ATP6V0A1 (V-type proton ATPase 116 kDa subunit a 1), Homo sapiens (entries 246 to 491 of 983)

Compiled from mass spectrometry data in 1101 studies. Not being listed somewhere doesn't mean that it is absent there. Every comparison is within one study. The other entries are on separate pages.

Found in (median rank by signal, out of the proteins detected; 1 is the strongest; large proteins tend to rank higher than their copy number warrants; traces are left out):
pancreatic tumor  rank 2100 of 7600 (3 studies, 1600 to 3100)
DKFZ-BT66 cells  rank 1800 of 5700 (1 study)
brainstem organoids  rank 1300 of 3000 (1 study)
stem cell-derived cerebral organoids  rank 1800 of 5600 (1 study)
T-REx-293 cells  rank 2000 of 7100 (2 studies, 1600 to 2400)
VL-17A cells  rank 1900 of 6100 (1 study)
foreskin fibroblasts  rank 1700 of 5100 (2 studies, 1500 to 1900)
PSN1 cells  rank 2300 of 8900 (1 study)
gastric tumor stroma  rank 940 of 1500 (1 study)
SK-MEL-2 cells  rank 1900 of 6600 (1 study)
KMS-34 cells  rank 1600 of 4700 (1 study)
OV81.2 cells  rank 2000 of 7200 (1 study)
SW1463 cells  rank 2200 of 8600 (1 study)
kidney endothelial cells  rank 2200 of 8500 (1 study)
prostate cancer cells  rank 2200 of 8400 (2 studies, 2000 to 2400)
liver sinusoidal endothelial cells  rank 2000 of 6800 (1 study)
sperm  rank 1500 of 4000 (7 studies, 570 to 2600)
glioblastoma cells  rank 1900 of 6400 (5 studies, 610 to 2300)
skull bone marrow  rank 1600 of 4300 (1 study)
bone marrow mesenchymal stromal cells  rank 1700 of 4800 (2 studies, 1600 to 1800)
U-87 MG cells  rank 2100 of 7400 (3 studies, 2000 to 2500)
Huh7 cells  rank 2100 of 7300 (10 studies, middle half 1400 to 2800)
LS1034 cells  rank 2200 of 7900 (1 study)
HBLAK cells  rank 1200 of 2400 (1 study)
OVCAR-8 cells  rank 2000 of 6300 (2 studies, 1400 to 2600)
colorectal tumor  rank 2200 of 8000 (2 studies, 1700 to 2800)
keratinocytes  rank 1600 of 4300 (3 studies, 1300 to 2000)
myoblasts  rank 1500 of 3400 (1 study)
A673 cells  rank 1900 of 5900 (2 studies, 1300 to 2500)
iPSC-derived cardiomyocytes  rank 2000 of 6100 (6 studies, 1100 to 3500)
thoracic aorta  rank 2100 of 6800 (1 study)
VCaP cells  rank 2000 of 6300 (2 studies, 1700 to 2300)
hCMEC/D3 cells  rank 1900 of 5500 (2 studies, 1400 to 2300)
LNCaP cells  rank 2000 of 6000 (7 studies, 840 to 3100)
NCI-H2030 cells  rank 1900 of 5600 (2 studies, 1600 to 2200)
cardiac fibroblasts  rank 1600 of 3900 (1 study)
stratum corneum  rank 1500 of 3500 (1 study)
EBC-1 cells  rank 1800 of 5000 (2 studies)
MelJuSo cells  rank 2100 of 6700 (1 study)
bone marrow mesenchymal stem cells  rank 1900 of 5500 (2 studies, 1600 to 2200)
skin  rank 1600 of 3800 (6 studies, 480 to 2400)
pancreatic tumor epithelium  rank 1400 of 3200 (1 study)
A549 cells (Homo sapiens with Simian adenovirus Y25 with Severe acute respiratory syndrome coronavirus 2)  rank 2100 of 6400 (1 study)
intestinal epithelial cell monolayers  rank 1900 of 5500 (1 study)
KM12L4a cells  rank 1900 of 5600 (1 study)
HEK293T cells  rank 1900 of 5600 (39 studies, middle half 1700 to 2400)
enteroids  rank 2100 of 6300 (1 study)
SK-N-BE(2) cells  rank 2100 of 6600 (2 studies, 2000 to 2200)
PNT1A cells  rank 1900 of 5300 (1 study)
hTERT RPE-1 cells  rank 2200 of 7100 (3 studies, 1600 to 2300)
myoblasts (Homo sapiens with Zika virus)  rank 1500 of 3300 (1 study)
293T cells  rank 1900 of 5400 (2 studies)
iPSC-derived cardiac cells  rank 2100 of 6800 (1 study)
monocytes (Homo sapiens with Zika virus)  rank 1400 of 2800 (1 study)
intervertebral disc (Homo sapiens with Mycobacterium tuberculosis)  rank 970 of 1400 (1 study)
2102Ep cells  rank 1500 of 3200 (1 study)
RKO cells  rank 2000 of 5900 (7 studies, 1600 to 3100)
NCI-H1568 cells  rank 2200 of 7200 (1 study)
sonicate fluid  rank 1400 of 2700 (1 study)
HFFF2 cells  rank 2100 of 6700 (1 study)
epidermal keratinocytes  rank 1500 of 3400 (2 studies, 810 to 2200)
JHOC-5 cells  rank 2200 of 6900 (2 studies, 1900 to 2400)
iPSC-derived endothelial cells  rank 2100 of 6700 (1 study)
breast cell lines  rank 1300 of 2300 (1 study)
SK-N-BE(2) cells (Homo sapiens with Human alphaherpesvirus 3)  rank 2000 of 5600 (1 study)
1411H cells  rank 1200 of 2100 (1 study)
MCF10A cells  rank 2000 of 6000 (8 studies, middle half 1300 to 2200)
CD4+ T cells  rank 2300 of 7700 (1 study)
tumor-associated macrophages  rank 1800 of 4700 (2 studies, 1400 to 2200)
lung endothelial cells  rank 2400 of 8500 (1 study)
epithelium overlying fibroblastic foci  rank 1300 of 2500 (1 study)
HepG2 cells  rank 2100 of 6400 (18 studies, middle half 1700 to 2800)
MRC-5 cells  rank 1800 of 4700 (2 studies, 1500 to 2200)
breast tumor  rank 1800 of 4700 (4 studies, 900 to 1900)
blood platelets  rank 1400 of 2600 (2 studies, 1100 to 1600)
HLE-B3 cells  rank 1800 of 4600 (1 study)
SW480 and SW620 cells  rank 1600 of 3700 (1 study)
MDA-MB-415 cells  rank 1700 of 4000 (1 study)
OPM-2 cells  rank 2500 of 8100 (1 study)
Caco-2 cells (Homo sapiens with Severe acute respiratory syndrome coronavirus 2)  rank 2000 of 5200 (3 studies, 1200 to 2400)
granulosa cells  rank 1700 of 4000 (4 studies, 1500 to 1900)
SU.86.86 cells  rank 2400 of 7900 (1 study)
BT-474 cells  rank 2400 of 7700 (2 studies, 2200 to 2600)
SNU-C5 cells (Homo sapiens with Escherichia coli)  rank 2600 of 9100 (1 study)
RT-112 cells  rank 1400 of 2600 (1 study)
451Lu cells  rank 1700 of 4000 (1 study)
A-498 cells  rank 2000 of 5300 (2 studies, 1700 to 2300)
glioblastoma stem cells  rank 1500 of 2900 (2 studies, 1200 to 1800)
cardiac organoids  rank 2000 of 5200 (2 studies)
A431 cells  rank 2400 of 7900 (3 studies, 1500 to 2900)
induced pluripotent stem cells  rank 2400 of 7700 (15 studies, middle half 2000 to 2700)
metastatic pancreatic ductal adenocarcinoma tumor  rank 2300 of 7000 (1 study)
jejunal enterocytes  rank 2200 of 6200 (1 study)
pluripotent stem cells  rank 2100 of 5600 (1 study)
low-density neutrophils  rank 1600 of 3200 (1 study)
BT-549 cells  rank 2300 of 7000 (3 studies, 1400 to 2800)
colon goblet cells  rank 2300 of 6800 (1 study)
LS174T cells  rank 1900 of 4700 (2 studies, 1700 to 2100)
AsPC-1 cells  rank 2300 of 6700 (1 study)
SGBS preadipocytes  rank 1400 of 2600 (1 study)
PL-21 cells  rank 2100 of 5700 (1 study)
SK-N-BE(2)-C cells  rank 1900 of 4700 (1 study)
prostate cancer organoids  rank 2400 of 7100 (1 study)
choroid plexus organoids  rank 2200 of 6300 (1 study)
liver endothelial cells  rank 2600 of 8400 (1 study)
MCF-7 cells  rank 2100 of 5600 (24 studies, middle half 1700 to 2600)
peripheral blood AML blasts  rank 2100 of 5500 (1 study)
HL-60 cells  rank 2100 of 5700 (3 studies, 1600 to 3200)
Ewing sarcoma xenograft tumors (Homo sapiens with Mus musculus)  rank 2100 of 5600 (1 study)
glioma stem cells  rank 2400 of 7000 (3 studies, 2200 to 2700)
neural stem cells  rank 2600 of 8400 (2 studies, 2200 to 3000)
aortic endothelial cells  rank 2600 of 8600 (1 study)
jejunal enteroids  rank 2300 of 6700 (1 study)
SNU-423 cells  rank 2300 of 6600 (1 study)
lung alveoli  rank 1200 of 1700 (1 study)
C3A cells  rank 1700 of 3400 (1 study)
HMy2.C1R cells  rank 2500 of 7700 (1 study)
iPSC-derived podocytes  rank 1700 of 3400 (1 study)
telencephalic organoids  rank 2200 of 5900 (1 study)
SNU-C5 cells  rank 2600 of 8000 (1 study)
germinal vesicle oocytes  rank 2200 of 6000 (1 study)
OVCAR-3 cells  rank 2700 of 8700 (2 studies, 2200 to 3100)
low-grade serous ovarian carcinoma cell lines  rank 2100 of 5500 (1 study)
IMR-90 cells  rank 2500 of 7500 (1 study)
HUVEC-CS cells  rank 2200 of 5900 (1 study)
RH36 cells  rank 1900 of 4300 (1 study)
iPS cells  rank 2500 of 7100 (2 studies, 2200 to 2700)
HFF-1 cells  rank 2000 of 4700 (4 studies, 1700 to 2100)
LM2 cells  rank 2500 of 7400 (1 study)
intrahepatic cholangiocarcinoma cell lines  rank 1500 of 2700 (1 study)
Caki-2 cells  rank 1700 of 3300 (1 study)
patient-derived glioblastoma cells  rank 1900 of 4100 (1 study)
monocytes  rank 1700 of 3400 (2 studies, 1400 to 2000)
NT2-D1 cells  rank 2000 of 4800 (1 study)
mesangial cells  rank 2400 of 6800 (1 study)
brain organoids (Homo sapiens with Oropouche virus)  rank 2100 of 5200 (1 study)
A375R cells  rank 2200 of 5600 (1 study)
gastric cancer cell lines  rank 2500 of 7500 (1 study)
lung tumor  rank 2200 of 5700 (4 studies, 1800 to 2600)
lung microvascular endothelial cells  rank 2000 of 4600 (1 study)
stem cell-derived islets  rank 2000 of 4700 (1 study)
A549-hACE2 cells  rank 2400 of 6700 (1 study)
SW480 cells  rank 2500 of 6900 (7 studies, 1900 to 3800)
ES-2 cells  rank 2100 of 4800 (1 study)
KYSE-270 cells  rank 2700 of 8300 (1 study)
carotid atherosclerotic plaque  rank 2000 of 4400 (1 study)
oral squamous cell carcinoma  rank 2000 of 4600 (1 study)
Mono-Mac-6 cells  rank 2300 of 6000 (1 study)
synovial fibroblasts  rank 2300 of 6000 (1 study)
OCI-Ly1 cells  rank 2700 of 7900 (1 study)
ovarian clear cell carcinoma cells  rank 2400 of 6100 (1 study)
fibroblasts  rank 2500 of 6800 (5 studies, 2100 to 3300)
SK-MEL-239 cells  rank 2100 of 4700 (1 study)
A549 cells  rank 2400 of 6500 (23 studies, middle half 2000 to 2900)
cholangiocytes  rank 2600 of 7500 (1 study)
pelvis  rank 2200 of 5400 (1 study)
TT cells  rank 2700 of 8100 (1 study)
A549-hACE2 cells (Homo sapiens with Severe acute respiratory syndrome coronavirus 2)  rank 2500 of 6700 (1 study)
A2780 cells  rank 2600 of 7300 (3 studies, 2200 to 3900)
embryonic stem cells  rank 2600 of 7100 (6 studies, 1400 to 3200)
pancreatic cancer cells  rank 2400 of 6300 (3 studies, 1800 to 2500)
MD55A3 cells  rank 2700 of 7700 (1 study)
Huh1 cells  rank 2300 of 5900 (2 studies, 2200 to 2500)
HPNE cells  rank 2200 of 4900 (1 study)
breast  rank 2300 of 5900 (3 studies, 1800 to 4000)
aortic valve  rank 1900 of 3800 (1 study)
brain microvascular endothelial cells  rank 2200 of 5100 (4 studies, 1900 to 2400)
embryoid bodies  rank 2600 of 7200 (1 study)
SW1990 cells  rank 2600 of 7000 (1 study)
KBM-7 cells  rank 2700 of 7500 (1 study)
THP-1 cells (Homo sapiens with Semliki Forest virus)  rank 2200 of 4900 (1 study)
LN-229 cells  rank 1700 of 2900 (1 study)
brain endothelial cells  rank 2900 of 8500 (1 study)
LNCaP AI cells  rank 2500 of 6700 (1 study)
fibroblasts (Homo sapiens with Human betaherpesvirus 5)  rank 2600 of 6900 (1 study)
A1847 cells  rank 2100 of 4400 (1 study)
lung  rank 2300 of 5300 (6 studies, 1700 to 2700)
Caco-2 cells  rank 2400 of 6000 (4 studies, 2000 to 3900)
HUVEC  rank 2500 of 6300 (6 studies, 850 to 3000)
colon organoids  rank 2300 of 5400 (2 studies, 1600 to 3000)
anterior lens capsule  rank 2300 of 5500 (1 study)
pancreatic stroma  rank 2300 of 5300 (1 study)
Hep3B2.1-7 cells  rank 2500 of 6600 (1 study)
SW48 cells  rank 1800 of 3400 (1 study)
HT-1080 cells  rank 2900 of 8500 (2 studies, 2600 to 3200)
OCI-AML5 cells  rank 2400 of 5900 (1 study)
hepatocytes  rank 2300 of 5200 (2 studies, 1900 to 2700)
PLB-985 cells  rank 2400 of 5900 (1 study)
Expi293F cells  rank 1800 of 3400 (1 study)
A549 cells (Homo sapiens with Influenza A virus)  rank 2700 of 7100 (4 studies, 1400 to 3000)
SK-OV-3 cells  rank 2200 of 4800 (3 studies, 1700 to 2600)
intestine  rank 1600 of 2600 (1 study)
HFFF-TERT fibroblasts (Homo sapiens with Human betaherpesvirus 5)  rank 2700 of 7000 (2 studies, 1700 to 3600)
SK-N-SH cells (Homo sapiens with West Nile virus)  rank 1800 of 3200 (1 study)
skin mast cells  rank 1700 of 2900 (1 study)
AMO-1 cells  rank 2300 of 5300 (1 study)
fibroblasts (Homo sapiens with Murine respirovirus)  rank 2700 of 7300 (1 study)
melanoma tumor  rank 1700 of 2700 (1 study)
pancreas  rank 2500 of 6300 (2 studies, 1600 to 3500)
A549 cells (Homo sapiens with Human adenovirus C serotype 5)  rank 2400 of 5600 (1 study)
giant cell tumor of bone cells  rank 2700 of 7000 (1 study)
1321N1 cells  rank 3300 of 11000 (1 study)
liver spheroids  rank 2500 of 5900 (1 study)
thyroid gland  rank 2100 of 4100 (2 studies, 1600 to 2500)
A549-ACE2 cells (Homo sapiens with Severe acute respiratory syndrome-related coronavirus)  rank 2400 of 5700 (1 study)
Capan-2 cells  rank 2300 of 4900 (1 study)
naive pluripotent stem cells  rank 2100 of 4300 (1 study)
neuroepithelial stem cells  rank 1800 of 3200 (1 study)
HaCaT cells  rank 3000 of 8400 (3 studies, 2300 to 3300)
NCI-H292 cells  rank 2500 of 6000 (1 study)
subcutaneous adipose tissue  rank 2300 of 4800 (2 studies, 1600 to 3000)
MDA-MB-231 cells  rank 2500 of 5900 (18 studies, middle half 1900 to 3000)
SET-2 cells  rank 2500 of 5900 (1 study)
SW620 cells  rank 2700 of 6800 (3 studies, 2500 to 3800)
HAP1 cells  rank 2800 of 7100 (9 studies, middle half 1600 to 2900)
esophagus  rank 2500 of 5800 (3 studies, 1100 to 2600)
SK-N-SH cells  rank 1900 of 3300 (1 study)
SK-N-SH cells (Homo sapiens with Japanese encephalitis virus)  rank 1900 of 3200 (1 study)
right atrium  rank 2400 of 5200 (2 studies, 2000 to 2800)
podocytes  rank 1800 of 2900 (1 study)
osteosarcoma cells  rank 2800 of 7100 (1 study)
hESC-derived organoids  rank 2800 of 7200 (1 study)
DU145 cells  rank 2600 of 6200 (2 studies, 2300 to 2900)
Panc-1 cells  rank 2700 of 6600 (5 studies, 2000 to 4300)
trigeminal ganglion  rank 1600 of 2300 (1 study)
THP-1 cells  rank 2400 of 5000 (16 studies, middle half 2000 to 3000)
HCT116 cells  rank 2600 of 5900 (26 studies, middle half 2300 to 2800)
skeletal muscle  rank 2300 of 4700 (3 studies, 1700 to 2700)
HSMM-C3 cells  rank 2200 of 4100 (1 study)
vertebra  rank 2500 of 5700 (1 study)
HCC1937 cells  rank 2200 of 4100 (1 study)
circulating osteoprogenitor cells  rank 1800 of 2900 (1 study)
TIG-3 cells  rank 2800 of 6700 (1 study)
low-grade serous ovarian cancer cells  rank 2000 of 3400 (1 study)
DLD-1 cells  rank 3000 of 7800 (4 studies, 1600 to 4200)
right atrial appendage  rank 2100 of 3900 (1 study)
HMC3 cells  rank 3100 of 8100 (2 studies, 2000 to 4100)
meibomian gland carcinoma cells  rank 2100 of 3800 (1 study)
prostate tumor orthograft (Homo sapiens with Mus musculus)  rank 1900 of 3000 (1 study)
exocrine pancreas parenchyma  rank 2600 of 5900 (1 study)
U251 cells  rank 2500 of 5400 (3 studies, 1600 to 3800)
MIA PaCa-2 cells  rank 2700 of 6100 (8 studies, middle half 2400 to 3100)
myocardium  rank 2700 of 6000 (1 study)
EGI-1 cells  rank 2600 of 5800 (1 study)
THP-1 cells (Homo sapiens with Mycobacterium marinum)  rank 1900 of 3100 (1 study)
skull  rank 2500 of 5100 (1 study)